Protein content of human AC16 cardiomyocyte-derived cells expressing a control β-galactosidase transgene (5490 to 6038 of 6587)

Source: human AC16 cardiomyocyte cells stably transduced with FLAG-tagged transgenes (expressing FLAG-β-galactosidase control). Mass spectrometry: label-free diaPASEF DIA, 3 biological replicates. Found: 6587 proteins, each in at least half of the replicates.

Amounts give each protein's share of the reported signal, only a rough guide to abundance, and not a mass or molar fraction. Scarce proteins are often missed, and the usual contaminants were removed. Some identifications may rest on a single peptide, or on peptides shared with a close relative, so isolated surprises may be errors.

5490. LHPP [12 ppm]
5491. JADE3 [12 ppm]
5492. VPS41 [12 ppm]
5493. MALSU1 [12 ppm]
5494. PANK3 [12 ppm]
5495. N4BP1 [12 ppm]
5496. ARB2A [12 ppm]
5497. APLP2 [12 ppm]
5498. SFXN4 [12 ppm]
5499. DPY19L3 [12 ppm]
5500. FAM118B [12 ppm]
5501. CTDSPL2 [12 ppm]
5502. COL18A1 [12 ppm]
5503. BRMS1 [12 ppm]
5504. FBXL19 [12 ppm]
5505. TAF3 [12 ppm]
5506. VEZT [12 ppm]
5507. SLC7A6 [12 ppm]
5508. THADA [12 ppm]
5509. SSBP3 [12 ppm]
5510. MTARC2 [12 ppm]
5511. DDHD1 [12 ppm]
5512. PAXIP1 [12 ppm]
5513. TARBP1 [12 ppm]
5514. MON1B [12 ppm]
5515. HMG20B [12 ppm]
5516. SGF29 [12 ppm]
5517. DGKA [12 ppm]
5518. ITPR2 [12 ppm]
5519. BICD1 [12 ppm]
5520. INO80 [12 ppm]
5521. CDC6 [12 ppm]
5522. WASHC2C [12 ppm]
5523. HERC1 [12 ppm]
5524. STX17 [12 ppm]
5525. TYSND1 [12 ppm]
5526. ZHX3 [12 ppm]
5527. WDCP [12 ppm]
5528. MRM2 [12 ppm]
5529. GIGYF1 [12 ppm]
5530. MLKL [12 ppm]
5531. TYW1 [12 ppm]
5532. TRAPPC9 [12 ppm]
5533. CHD9 [12 ppm]
5534. BRMS1L [12 ppm]
5535. ACAD10 [12 ppm]
5536. ZEB1 [12 ppm]
5537. ITM2B [12 ppm]
5538. REXO4 [12 ppm]
5539. CAMKK1 [12 ppm]
5540. POU2F1 [12 ppm]
5541. UPRT [12 ppm]
5542. FARP2 [12 ppm]
5543. PHKG2 [12 ppm]
5544. LAMB2 [12 ppm]
5545. PXMP2 [12 ppm]
5546. SPAG1 [12 ppm]
5547. KDM4A [12 ppm]
5548. ABHD11 [12 ppm]
5549. MTMR12 [12 ppm]
5550. SLC1A1 [12 ppm]
5551. TBC1D7 [12 ppm]
5552. PRKD3 [12 ppm]
5553. SUMF1 [12 ppm]
5554. THBS2 [12 ppm]
5555. AGRN [12 ppm]
5556. BOD1 [12 ppm]
5557. MND1 [12 ppm]
5558. MACROH2A1 [12 ppm]
5559. ATG2B [12 ppm]
5560. SLC35F2 [12 ppm]
5561. ABL2 [12 ppm]
5562. HDAC7 [12 ppm]
5563. SUPT3H [12 ppm]
5564. HPSE [12 ppm]
5565. CFAP410 [12 ppm]
5566. TIMM8A [12 ppm]
5567. DENND4A [12 ppm]
5568. ZNF574 [12 ppm]
5569. RBSN [12 ppm]
5570. DIP2A [12 ppm]
5571. CEBPZ [12 ppm]
5572. MCM8 [12 ppm]
5573. WDR59 [12 ppm]
5574. APC [12 ppm]
5575. KDM3A [12 ppm]
5576. KXD1 [12 ppm]
5577. LAGE3 [12 ppm]
5578. NEXN [12 ppm]
5579. DOCK11 [12 ppm]
5580. ARRB1 [12 ppm]
5581. MSRA [12 ppm]
5582. ORMDL3 [12 ppm]
5583. KCTD9 [11 ppm]
5584. FBXO21 [11 ppm]
5585. GEMIN8 [11 ppm]
5586. RBM19 [11 ppm]
5587. PRXL2B [11 ppm]
5588. TGIF2 [11 ppm]
5589. ARHGAP5 [11 ppm]
5590. SCAI [11 ppm]
5591. P0DN79 [11 ppm]
5592. TLN2 [11 ppm]
5593. PIKFYVE [11 ppm]
5594. PPP2R2D [11 ppm]
5595. CGAS [11 ppm]
5596. PHACTR2 [11 ppm]
5597. CENPS [11 ppm]
5598. KRT7 [11 ppm]
5599. CLCN3 [11 ppm]
5600. EPB41L5 [11 ppm]
5601. VEZF1 [11 ppm]
5602. GEN1 [11 ppm]
5603. MSL2 [11 ppm]
5604. DDX51 [11 ppm]
5605. UGGT2 [11 ppm]
5606. CLGN [11 ppm]
5607. CBLL1 [11 ppm]
5608. CDCA2 [11 ppm]
5609. ATXN7L3B [11 ppm]
5610. RALBP1 [11 ppm]
5611. RAD54L2 [11 ppm]
5612. KIAA0319L [11 ppm]
5613. SHTN1 [11 ppm]
5614. GGNBP2 [11 ppm]
5615. DDX10 [11 ppm]
5616. CASTOR2 [11 ppm]
5617. CANT1 [11 ppm]
5618. PRMT9 [11 ppm]
5619. METAP1D [11 ppm]
5620. ATP13A3 [11 ppm]
5621. CYBA [11 ppm]
5622. ACTR8 [11 ppm]
5623. RDH10 [11 ppm]
5624. ATF7 [11 ppm]
5625. ITFG2 [11 ppm]
5626. ISG20L2 [11 ppm]
5627. SMYD2 [11 ppm]
5628. WDSUB1 [11 ppm]
5629. PRR11 [11 ppm]
5630. ARHGEF11 [11 ppm]
5631. RBM12B [11 ppm]
5632. ATP7A [11 ppm]
5633. NSD1 [11 ppm]
5634. EIF4EBP1 [11 ppm]
5635. NAA40 [11 ppm]
5636. LIN54 [11 ppm]
5637. TARS3 [11 ppm]
5638. PGS1 [11 ppm]
5639. ABHD6 [11 ppm]
5640. TOPORS [11 ppm]
5641. DOCK9 [11 ppm]
5642. CD59 [11 ppm]
5643. NGRN [11 ppm]
5644. AP5Z1 [11 ppm]
5645. PIMREG [11 ppm]
5646. PARS2 [11 ppm]
5647. DOLK [11 ppm]
5648. SIK3 [11 ppm]
5649. B9D2 [11 ppm]
5650. YAF2 [11 ppm]
5651. NSD3 [11 ppm]
5652. IFI30 [11 ppm]
5653. ERMP1 [11 ppm]
5654. VMA22 [11 ppm]
5655. CEP192 [11 ppm]
5656. CSNK1G3 [11 ppm]
5657. USP20 [11 ppm]
5658. IRS2 [11 ppm]
5659. RPUSD3 [11 ppm]
5660. BIRC2 [11 ppm]
5661. POM121 [11 ppm]
5662. ENOSF1 [11 ppm]
5663. HMGN5 [11 ppm]
5664. DIAPH2 [11 ppm]
5665. FOXP4 [11 ppm]
5666. MED13L [11 ppm]
5667. PTDSS2 [11 ppm]
5668. PASK [11 ppm]
5669. CHAC2 [11 ppm]
5670. IER3IP1 [11 ppm]
5671. NCBP2AS2 [11 ppm]
5672. KAT2A [11 ppm]
5673. KANSL1 [11 ppm]
5674. MIB1 [11 ppm]
5675. ZNF292 [11 ppm]
5676. POLR3E [11 ppm]
5677. ULK3 [11 ppm]
5678. GET1 [11 ppm]
5679. LPGAT1 [11 ppm]
5680. RNF10 [11 ppm]
5681. HOOK2 [11 ppm]
5682. AGGF1 [11 ppm]
5683. FOXC1 [11 ppm]
5684. BIRC5 [11 ppm]
5685. TENT4B [11 ppm]
5686. MED19 [11 ppm]
5687. PRDM2 [11 ppm]
5688. PUS3 [11 ppm]
5689. RSF1 [11 ppm]
5690. DPP8 [10 ppm]
5691. RUNDC1 [10 ppm]
5692. C1orf50 [10 ppm]
5693. GHDC [10 ppm]
5694. CEBPB [10 ppm]
5695. EFNB2 [10 ppm]
5696. UNK [10 ppm]
5697. KANSL2 [10 ppm]
5698. BTD [10 ppm]
5699. NKAPD1 [10 ppm]
5700. ALKBH1 [10 ppm]
5701. MED29 [10 ppm]
5702. TRMT61B [10 ppm]
5703. CRTC3 [10 ppm]
5704. MIER3 [10 ppm]
5705. RPAP2 [10 ppm]
5706. EXTL3 [10 ppm]
5707. TDRD3 [10 ppm]
5708. NXT1 [10 ppm]
5709. UQCRH [10 ppm]
5710. TMEM181 [10 ppm]
5711. SKI [10 ppm]
5712. TUBGCP5 [10 ppm]
5713. RPRD1A [10 ppm]
5714. PRKD2 [10 ppm]
5715. PIAS3 [10 ppm]
5716. FEM1B [10 ppm]
5717. GID4 [10 ppm]
5718. BLOC1S6 [10 ppm]
5719. PPHLN1 [10 ppm]
5720. PRR3 [10 ppm]
5721. AKAP11 [10 ppm]
5722. AP4B1 [10 ppm]
5723. TGFBR1 [10 ppm]
5724. YBEY [10 ppm]
5725. UBR3 [10 ppm]
5726. SIRT6 [10 ppm]
5727. DUSP11 [10 ppm]
5728. ENTR1 [10 ppm]
5729. MADD [10 ppm]
5730. RAD17 [10 ppm]
5731. BCKDHB [10 ppm]
5732. PDK3 [10 ppm]
5733. VANGL1 [10 ppm]
5734. TSPAN3 [10 ppm]
5735. PPAN [10 ppm]
5736. PARP2 [10 ppm]
5737. AS3MT [10 ppm]
5738. MSL1 [10 ppm]
5739. STK11IP [10 ppm]
5740. AHCYL2 [10 ppm]
5741. NOCT [10 ppm]
5742. PDCD11 [10 ppm]
5743. CENPB [10 ppm]
5744. ZFX [10 ppm]
5745. MMGT1 [10 ppm]
5746. FRA10AC1 [10 ppm]
5747. STARD4 [10 ppm]
5748. CDAN1 [9.9 ppm]
5749. NFX1 [9.9 ppm]
5750. PRR14L [9.9 ppm]
5751. GPN2 [9.9 ppm]
5752. ALKBH4 [9.9 ppm]
5753. ADARB1 [9.9 ppm]
5754. MLLT11 [9.9 ppm]
5755. SHFL [9.9 ppm]
5756. RC3H1 [9.9 ppm]
5757. GDPD1 [9.8 ppm]
5758. NLRX1 [9.8 ppm]
5759. AGMAT [9.8 ppm]
5760. TACC2 [9.8 ppm]
5761. GSE1 [9.8 ppm]
5762. DHDDS [9.8 ppm]
5763. DUS1L [9.8 ppm]
5764. OBI1 [9.8 ppm]
5765. CENPI [9.8 ppm]
5766. EMC10 [9.8 ppm]
5767. AP4M1 [9.7 ppm]
5768. TRAF6 [9.7 ppm]
5769. TAF1B [9.7 ppm]
5770. ADO [9.7 ppm]
5771. EPC1 [9.7 ppm]
5772. EPHB2 [9.7 ppm]
5773. LRCH1 [9.7 ppm]
5774. CD99L2 [9.6 ppm]
5775. NCOA2 [9.6 ppm]
5776. KHDRBS3 [9.6 ppm]
5777. STXBP2 [9.6 ppm]
5778. CWF19L2 [9.6 ppm]
5779. RNF31 [9.6 ppm]
5780. GLCCI1 [9.6 ppm]
5781. OSBPL1A [9.6 ppm]
5782. BRIP1 [9.6 ppm]
5783. ENDOD1 [9.6 ppm]
5784. PTER [9.6 ppm]
5785. ZNF511 [9.6 ppm]
5786. YAE1 [9.5 ppm]
5787. CYB561D2 [9.5 ppm]
5788. CINP [9.5 ppm]
5789. ZZZ3 [9.5 ppm]
5790. SPA17 [9.5 ppm]
5791. ATAD5 [9.5 ppm]
5792. STING1 [9.5 ppm]
5793. CARMIL2 [9.5 ppm]
5794. JMJD1C [9.5 ppm]
5795. WDR73 [9.5 ppm]
5796. RFK [9.5 ppm]
5797. PAN2 [9.5 ppm]
5798. CENPK [9.5 ppm]
5799. BANP [9.5 ppm]
5800. LCOR [9.5 ppm]
5801. UIMC1 [9.5 ppm]
5802. PPP6R2 [9.5 ppm]
5803. CIBAR1 [9.5 ppm]
5804. ZNF451 [9.5 ppm]
5805. ERICH1 [9.4 ppm]
5806. FZR1 [9.4 ppm]
5807. CAAP1 [9.4 ppm]
5808. LZTR1 [9.4 ppm]
5809. PSMG4 [9.4 ppm]
5810. FBXO9 [9.4 ppm]
5811. NUP42 [9.4 ppm]
5812. ABCB8 [9.3 ppm]
5813. ALAS1 [9.3 ppm]
5814. TMEM51 [9.3 ppm]
5815. GLIPR2 [9.3 ppm]
5816. INTS15 [9.3 ppm]
5817. TIMP1 [9.3 ppm]
5818. EPC2 [9.3 ppm]
5819. SETD2 [9.2 ppm]
5820. PHF12 [9.2 ppm]
5821. CALCOCO1 [9.2 ppm]
5822. SAPCD2 [9.2 ppm]
5823. TSEN2 [9.2 ppm]
5824. RAP2A [9.2 ppm]
5825. ORAI1 [9.2 ppm]
5826. BORCS7 [9.2 ppm]
5827. MYSM1 [9.1 ppm]
5828. NADSYN1 [9.1 ppm]
5829. F13A1 [9.1 ppm]
5830. GPBP1 [9.1 ppm]
5831. PHF2 [9.1 ppm]
5832. SATB2 [9.1 ppm]
5833. ZFYVE9 [9.1 ppm]
5834. DNAJC6 [9.1 ppm]
5835. PTPRS [9.1 ppm]
5836. TMEM120B [9.1 ppm]
5837. TSPAN14 [9.1 ppm]
5838. LARP6 [9.1 ppm]
5839. FBXO11 [9 ppm]
5840. SCAF11 [9 ppm]
5841. CBX4 [9 ppm]
5842. MSI2 [9 ppm]
5843. MT-CO1 [9 ppm]
5844. C7orf25 [9 ppm]
5845. HIRA [9 ppm]
5846. YOD1 [9 ppm]
5847. KANSL3 [9 ppm]
5848. NCOA7 [9 ppm]
5849. MIGA1 [8.9 ppm]
5850. LTO1 [8.9 ppm]
5851. ADAMTS1 [8.9 ppm]
5852. SNAP47 [8.9 ppm]
5853. HERPUD1 [8.9 ppm]
5854. CLIC3 [8.9 ppm]
5855. RXRA [8.9 ppm]
5856. SGO2 [8.9 ppm]
5857. PIK3R1 [8.9 ppm]
5858. TCEAL1 [8.9 ppm]
5859. PTBP2 [8.8 ppm]
5860. BOLA3 [8.8 ppm]
5861. ZC3H8 [8.8 ppm]
5862. TYW3 [8.8 ppm]
5863. SLC26A6 [8.8 ppm]
5864. SIPA1L3 [8.8 ppm]
5865. PLEKHA1 [8.8 ppm]
5866. TSPYL2 [8.8 ppm]
5867. RREB1 [8.8 ppm]
5868. ADAM17 [8.8 ppm]
5869. PSTPIP2 [8.7 ppm]
5870. SMUG1 [8.7 ppm]
5871. DCAF6 [8.7 ppm]
5872. SFXN2 [8.7 ppm]
5873. KLHL7 [8.7 ppm]
5874. TMEM256 [8.7 ppm]
5875. NUDT2 [8.7 ppm]
5876. TWNK [8.7 ppm]
5877. SS18L1 [8.7 ppm]
5878. NEK3 [8.7 ppm]
5879. PYGO2 [8.7 ppm]
5880. KMT2A [8.6 ppm]
5881. PCGF5 [8.6 ppm]
5882. DCAF11 [8.6 ppm]
5883. SLC6A8 [8.6 ppm]
5884. OFD1 [8.6 ppm]
5885. ELF2 [8.6 ppm]
5886. CROCC [8.6 ppm]
5887. TMEM168 [8.6 ppm]
5888. EXOG [8.5 ppm]
5889. KDM6A [8.5 ppm]
5890. HCFC2 [8.5 ppm]
5891. HDAC8 [8.5 ppm]
5892. CCDC77 [8.5 ppm]
5893. SMIM26 [8.5 ppm]
5894. CCNYL1 [8.5 ppm]
5895. TRMT13 [8.5 ppm]
5896. OXSM [8.5 ppm]
5897. TERF1 [8.5 ppm]
5898. THEMIS2 [8.4 ppm]
5899. PRRX1 [8.4 ppm]
5900. PARP14 [8.4 ppm]
5901. FAM210B [8.4 ppm]
5902. FBXO17 [8.4 ppm]
5903. ALDH3B1 [8.4 ppm]
5904. CLEC16A [8.4 ppm]
5905. PKNOX1 [8.4 ppm]
5906. BTN2A1 [8.4 ppm]
5907. ZHX2 [8.4 ppm]
5908. TTYH3 [8.4 ppm]
5909. GTF3C6 [8.3 ppm]
5910. REL [8.3 ppm]
5911. DGKH [8.3 ppm]
5912. PPP1R35 [8.3 ppm]
5913. VAMP4 [8.2 ppm]
5914. RBCK1 [8.2 ppm]
5915. FKBPL [8.2 ppm]
5916. MCL1 [8.2 ppm]
5917. IGF1R [8.2 ppm]
5918. MUS81 [8.2 ppm]
5919. KLF12 [8.2 ppm]
5920. IBTK [8.2 ppm]
5921. ALG13 [8.2 ppm]
5922. DMXL2 [8.2 ppm]
5923. PACC1 [8.2 ppm]
5924. KMT2C [8.2 ppm]
5925. SLC6A9 [8.2 ppm]
5926. CLU [8.2 ppm]
5927. ODF2 [8.2 ppm]
5928. ATXN7 [8.1 ppm]
5929. NEURL4 [8.1 ppm]
5930. OMA1 [8.1 ppm]
5931. TAF10 [8.1 ppm]
5932. CCDC85B [8.1 ppm]
5933. NHEJ1 [8.1 ppm]
5934. SLC20A2 [8.1 ppm]
5935. OSBPL10 [8.1 ppm]
5936. ICE2 [8.1 ppm]
5937. FER [8.1 ppm]
5938. EVI5 [8.1 ppm]
5939. IFT20 [8.1 ppm]
5940. NR2C1 [8 ppm]
5941. PRSS23 [8 ppm]
5942. C3orf38 [8 ppm]
5943. PIBF1 [8 ppm]
5944. GATAD1 [8 ppm]
5945. C8orf82 [8 ppm]
5946. PHF21A [8 ppm]
5947. STRBP [8 ppm]
5948. EXO1 [8 ppm]
5949. GPATCH2 [8 ppm]
5950. HEATR5A [8 ppm]
5951. TMEM161B [7.9 ppm]
5952. TPRG1L [7.9 ppm]
5953. SENP8 [7.9 ppm]
5954. POT1 [7.9 ppm]
5955. MTRES1 [7.9 ppm]
5956. ZKSCAN1 [7.9 ppm]
5957. LMBRD1 [7.9 ppm]
5958. GAS2L3 [7.9 ppm]
5959. ANGEL2 [7.9 ppm]
5960. GSTT1 [7.9 ppm]
5961. PRR12 [7.9 ppm]
5962. PANX1 [7.8 ppm]
5963. PPP1R3D [7.8 ppm]
5964. AHR [7.8 ppm]
5965. KNL1 [7.8 ppm]
5966. PHF14 [7.8 ppm]
5967. COLEC12 [7.8 ppm]
5968. ZNF644 [7.8 ppm]
5969. FBN2 [7.8 ppm]
5970. CCDC167 [7.8 ppm]
5971. MAK16 [7.8 ppm]
5972. IFT46 [7.8 ppm]
5973. TRMT10A [7.7 ppm]
5974. APTX [7.7 ppm]
5975. PDSS2 [7.7 ppm]
5976. DENND6A [7.7 ppm]
5977. TDRD7 [7.7 ppm]
5978. BRAF [7.7 ppm]
5979. MARF1 [7.7 ppm]
5980. SCAF1 [7.7 ppm]
5981. GMPR [7.7 ppm]
5982. FAM169A [7.7 ppm]
5983. HPDL [7.7 ppm]
5984. NPAT [7.7 ppm]
5985. RFXAP [7.7 ppm]
5986. CCNE1 [7.6 ppm]
5987. VKORC1 [7.6 ppm]
5988. AGTPBP1 [7.6 ppm]
5989. TMEM69 [7.6 ppm]
5990. MGA [7.6 ppm]
5991. PLAUR [7.6 ppm]
5992. DHX32 [7.6 ppm]
5993. IFITM2 [7.6 ppm]
5994. TEX30 [7.6 ppm]
5995. KLHL11 [7.6 ppm]
5996. CHPF [7.6 ppm]
5997. BMPR1A [7.5 ppm]
5998. XYLB [7.5 ppm]
5999. CENPQ [7.5 ppm]
6000. L3MBTL3 [7.5 ppm]
6001. MRPL32 [7.5 ppm]
6002. TMEM59 [7.5 ppm]
6003. BCAR3 [7.5 ppm]
6004. C1D [7.5 ppm]
6005. MFSD8 [7.5 ppm]
6006. PITPNM1 [7.5 ppm]
6007. PTPRJ [7.5 ppm]
6008. UBE2E3 [7.4 ppm]
6009. KIAA0930 [7.4 ppm]
6010. GARRE1 [7.4 ppm]
6011. TTF1 [7.4 ppm]
6012. NUDT12 [7.4 ppm]
6013. CASP9 [7.4 ppm]
6014. NARF [7.4 ppm]
6015. TXNDC16 [7.4 ppm]
6016. TTC39C [7.4 ppm]
6017. PKP1 [7.3 ppm]
6018. KIF13A [7.3 ppm]
6019. NET1 [7.3 ppm]
6020. CCDC32 [7.3 ppm]
6021. ZNF766 [7.3 ppm]
6022. MCFD2 [7.3 ppm]
6023. ATRIP [7.3 ppm]
6024. KSR1 [7.2 ppm]
6025. PNPLA4 [7.2 ppm]
6026. RNF115 [7.2 ppm]
6027. ARVCF [7.2 ppm]
6028. RPF1 [7.2 ppm]
6029. TMPPE [7.2 ppm]
6030. CRYBG3 [7.2 ppm]
6031. CCDC28B [7.2 ppm]
6032. PCGF6 [7.2 ppm]
6033. RCCD1 [7.2 ppm]
6034. UTP23 [7.2 ppm]
6035. ING1 [7.2 ppm]
6036. NSMAF [7.1 ppm]
6037. PARP9 [7.1 ppm]
6038. TTC33 [7.1 ppm]